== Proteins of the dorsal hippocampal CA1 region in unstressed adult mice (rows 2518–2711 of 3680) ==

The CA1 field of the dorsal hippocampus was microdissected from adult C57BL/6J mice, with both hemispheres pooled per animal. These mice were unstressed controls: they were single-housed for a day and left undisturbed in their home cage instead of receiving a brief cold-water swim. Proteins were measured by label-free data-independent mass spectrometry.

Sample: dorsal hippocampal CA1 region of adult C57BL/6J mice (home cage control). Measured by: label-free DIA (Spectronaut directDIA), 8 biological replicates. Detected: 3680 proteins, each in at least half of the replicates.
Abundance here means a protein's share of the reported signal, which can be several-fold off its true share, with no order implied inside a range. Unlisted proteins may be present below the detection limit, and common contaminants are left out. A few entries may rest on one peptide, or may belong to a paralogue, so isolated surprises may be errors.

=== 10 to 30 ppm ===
Mth938 domain-containing protein (Aamdc)
ATP-binding cassette sub-family D member 3 (Abcd3)
Tyrosine-protein kinase ABL2 (Abl2)
Malonate--CoA ligase ACSF3, mitochondrial (Acsf3)
Disintegrin and metalloproteinase domain-containing protein 11 (Adam11)
AarF domain-containing protein kinase 1 (Adck1)
Protein argonaute-2 (Ago2)
Aldose reductase-related protein 2 (Akr1b8)
RAC-gamma serine/threonine-protein kinase (Akt3)
Delta-1-pyrroline-5-carboxylate synthase (Aldh18a1)
Rabankyrin-5 (Ankfy1)
DCC-interacting protein 13-beta (Appl2)
Rho GTPase-activating protein 26 (Arhgap26)
Rho guanine nucleotide exchange factor 12 (Arhgef12)
Rho guanine nucleotide exchange factor 6 (Arhgef6)
E3 ubiquitin-protein ligase ARIH1 (Arih1)
ADP-ribosylation factor-like protein 1 (Arl1)
ADP-ribosylation factor-like protein 2 (Arl2)
Arginyl-tRNA--protein transferase 1 (Ate1)
Renin receptor (Atp6ap2)
B-cell receptor-associated protein 31 (Bcap31)
2-oxoisovalerate dehydrogenase subunit alpha, mitochondrial (Bckdha)
Bcl-2-like protein 1 (Bcl2l1)
Bcl-2-associated transcription factor 1 (Bclaf1)
Mitochondrial chaperone BCS1 (Bcs1l)
Flavin reductase (NADPH) (Blvrb)
BMP/retinoic acid-inducible neural-specific protein 1 (Brinp1)
Voltage-dependent P/Q-type calcium channel subunit alpha-1A (Cacna1a)
Calcium-binding and coiled-coil domain-containing protein 1 (Calcoco1)
Calcium/calmodulin-dependent protein kinase type 1 (Camk1)
Calcium-regulated heat stable protein 1 (Carhsp1)
Coiled-coil domain-containing protein 22 (Ccdc22)
Coiled-coil domain-containing protein 92 (Ccdc92)
Serine/threonine-protein kinase MRCK alpha (Cdc42bpa)
CDC42 small effector protein 2 (Cdc42se2)
Cyclin-dependent kinase 14 (Cdk14)
CUGBP Elav-like family member 4 (Celf4)
Cilia- and flagella-associated protein 36 (Cfap36)
Claudin-10 (Cldn10)
Clathrin interactor 1 (Clint1)
Calmin (Clmn)
Clavesin-2 (Clvs2)
Protein cornichon homolog 2 (Cnih2)
Contactin-4 (Cntn4)
Coatomer subunit gamma-2 (Copg2)
Oxygen-dependent coproporphyrinogen-III oxidase, mitochondrial (Cpox)
Beta-catenin-like protein 1 (Ctnnbl1)
CTP synthase 1 (Ctps1)
Cytohesin-2 (Cyth2)
Disabled homolog 2-interacting protein (Dab2ip)
Small ribosomal subunit protein mS29 (Dap3)
DCN1-like protein 3 (Dcun1d3)
ATP-dependent RNA helicase DDX19A (Ddx19a)
D-glutamate cyclase, mitochondrial (Dglucy)
DIS3-like exonuclease 2 (Dis3l2)
DnaJ homolog subfamily C member 7 (Dnajc7)
Dystonin (Dst)
Thymidylate kinase (Dtymk)
Delta(3,5)-Delta(2,4)-dienoyl-CoA isomerase, mitochondrial (Ech1)
Translation initiation factor eIF2B subunit beta (Eif2b2)
Translation initiation factor eIF2B subunit delta (Eif2b4)
Eukaryotic translation initiation factor 3 subunit M (Eif3m)
ELAV-like protein 2 (Elavl2)
Engulfment and cell motility protein 1 (Elmo1)
Protein enabled homolog (Enah)
Tissue factor (F3)
Constitutive coactivator of PPAR-gamma-like protein 1 (FAM120A)
Protein FAM131B (Fam131b)
Protein FAM98A (Fam98a)
Four and a half LIM domains protein 2 (Fhl2)
Peptidyl-prolyl cis-trans isomerase FKBP5 (Fkbp5)
Formin-2 (Fmn2)
Formin-like protein 1 (Fmnl1)
Formin-binding protein 1 (Fnbp1)
Glutamate carboxypeptidase 2 (Folh1)
FSD1-like protein (Fsd1l)
Lysosomal alpha-glucosidase (Gaa)
Gamma-aminobutyric acid receptor subunit beta-1 (Gabrb1)
N-acetylgalactosamine kinase (Galk2)
Gap junction gamma-3 protein (Gjc3)
Cytokine-like nuclear factor N-PAC (Glyr1)
Alanine aminotransferase 2 (Gpt2)
Gasdermin-E (Gsdme)
Glutathione S-transferase kappa 1 (Gstk1)
Hydroxyacylglutathione hydrolase-like protein (Haghl)
Hepatoma-derived growth factor-related protein 3 (Hdgfl3)
Haloacid dehalogenase-like hydrolase domain-containing protein 3 (Hdhd3)
Beta-hexosaminidase subunit alpha (Hexa)
Protein HID1 (Hid1)
Homer protein homolog 3 (Homer3)
Iron-sulfur cluster assembly factor IBA57, mitochondrial (Iba57)
Immunoglobulin-binding protein 1 (Igbp1)
IgLON family member 5 (Iglon5)
2-hydroxyacyl-CoA lyase 2 (Ilvbl)
IQ motif and SEC7 domain-containing protein 3 (Iqsec3)
T-cell immunomodulatory protein (Itfg1)
Kinesin-like protein KIF3A (Kif3a)
Probable leucine--tRNA ligase, mitochondrial (Lars2)
Leucine-rich repeat LGI family member 2 (Lgi2)
Leucine-rich repeat transmembrane neuronal protein 1 (Lrrtm1)
Protein LSM12 (Lsm12)
LYR motif-containing protein 4 (Lyrm4)
ADP-ribose glycohydrolase MACROD2 (Macrod2)
m-AAA protease-interacting protein 1, mitochondrial (Maip1)
Cell surface glycoprotein MUC18 (Mcam)
Methylmalonyl-CoA epimerase, mitochondrial (Mcee)
Malignant T-cell-amplified sequence 1 (Mcts1)
Methyltransferase-like 26 (Mettl26)
Protein MIX23 (Mix23)
Small ribosomal subunit protein uS5m (Mrps5)
Mitochondrial peptide methionine sulfoxide reductase (Msra)
Protein MTSS 2 (Mtss2)
Myeloid-derived growth factor (Mydgf)
N-alpha-acetyltransferase 50 (Naa50)
Nuclear receptor coactivator 5 (Ncoa5)
Ephexin-1 (Ngef)
Nuclear receptor-binding protein 2 (Nrbp2)
Sterol-4-alpha-carboxylate 3-dehydrogenase, decarboxylating (Nsdhl)
5'(3')-deoxyribonucleotidase, mitochondrial (Nt5m)
ADP-sugar pyrophosphatase (Nudt5)
NACHT and WD repeat domain-containing protein 2 (Nwd2)
4'-phosphopantetheine phosphatase (Pank4)
2',5'-phosphodiesterase 12 (Pde12)
[Pyruvate dehydrogenase [acetyl-transferring]]-phosphatase 1, mitochondrial (Pdp1)
Peroxisomal membrane protein 11B (Pex11b)
Serine/threonine-protein phosphatase PGAM5, mitochondrial (Pgam5)
Probable thioesterase PNKD (Pnkd)
Protein phosphatase 1 regulatory subunit 21 (Ppp1r21)
Serine/threonine-protein phosphatase 6 regulatory subunit 3 (Ppp6r3)
Prickle-like protein 2 (Prickle2)
Protein arginine N-methyltransferase 8 (Prmt8)
Proteasome activator complex subunit 3 (Psme3)
Proteasome inhibitor PI31 subunit (Psmf1)
Prostaglandin E synthase 2 (Ptges2)
Uncharacterized protein C1orf198 homolog (Q8C3W1)
Mitochondrial protein C2orf69 homolog (Q9D9H8)
Ras-related protein Rab-15 (Rab15)
Ras-related protein Rab-30 (Rab30)
Ras-related protein Rab-9B (Rab9b)
Rab-like protein 6 (Rabl6)
UV excision repair protein RAD23 homolog A (Rad23a)
Ral GTPase-activating protein subunit alpha-1 (Ralgapa1)
Ras GTPase-activating protein 3 (Rasa3)
RNA-binding protein 25 (Rbm25)
RNA-binding protein 3 (Rbm3)
Regulator of chromosome condensation (Rcc1)
Regulator of G-protein signaling 20 (Rgs20)
Required for meiotic nuclear division protein 1 homolog (Rmnd1)
RING finger protein 11 (Rnf11)
E3 ubiquitin-protein ligase RNF126 (Rnf126)
RING finger protein 214 (Rnf214)
RNA 3'-terminal phosphate cyclase (RtcA)
SEC23-interacting protein (Sec23ip)
Protein transport protein Sec61 subunit alpha isoform 1 (Sec61a1)
Protein adenylyltransferase SelO, mitochondrial (Selenoo)
Serine incorporator 1 (Serinc1)
SH2B adapter protein 1 (Sh2b1)
Signal-induced proliferation-associated 1-like protein 1 (Sipa1l1)
Mitochondrial dicarboxylate carrier (Slc25a10)
Zinc transporter ZIP12 (Slc39a12)
SWI/SNF-related matrix-associated actin-dependent regulator of chromatin subfamily E member 1 (Smarce1)
WD40 repeat-containing protein SMU1 (Smu1)
SNARE-associated protein Snapin (Snapin)
Sorting nexin-30 (Snx30)
VPS10 domain-containing receptor SorCS2 (Sorcs2)
Cytospin-B (Specc1)
Testican-1 (Spock1)
Testican-2 (Spock2)
Signal recognition particle subunit SRP54 (Srp54)
Serine/arginine-rich splicing factor 4 (Srsf4)
Stromal interaction molecule 2 (Stim2)
Serine/threonine-protein kinase 24 (Stk24)
Syntaxin-16 (Stx16)
Tubulin-specific chaperone D (Tbcd)
Tubulin-specific chaperone cofactor E-like protein (Tbcel)
Tudor and KH domain-containing protein (Tdrkh)
Protein-glutamine gamma-glutamyltransferase 2 (Tgm2)
Thyroid hormone receptor-associated protein 3 (Thrap3)
Tight junction protein 2 (Tjp2)
Transmembrane 9 superfamily member 2 (Tm9sf2)
Tropomodulin-1 (Tmod1)
Trafficking protein particle complex subunit 11 (Trappc11)
Thioredoxin reductase 2, mitochondrial (Txnrd2)
UDP-N-acetylhexosamine pyrophosphorylase-like protein 1 (Uap1l1)
Ubiquitin-like modifier-activating enzyme 6 (Uba6)
Ubiquitin-conjugating enzyme E2 D1 (Ube2d1)
UBX domain-containing protein 1 (Ubxn1)
Ubiquitin carboxyl-terminal hydrolase 15 (Usp15)
Protein VAC14 homolog (Vac14)
Vesicle-associated membrane protein 3 (Vamp3)
Vitamin K epoxide reductase complex subunit 1-like protein 1 (Vkorc1l1)
Intermembrane lipid transfer protein VPS13A (Vps13a)
WD repeat-containing protein 41 (Wdr41)
Exportin-5 (Xpo5)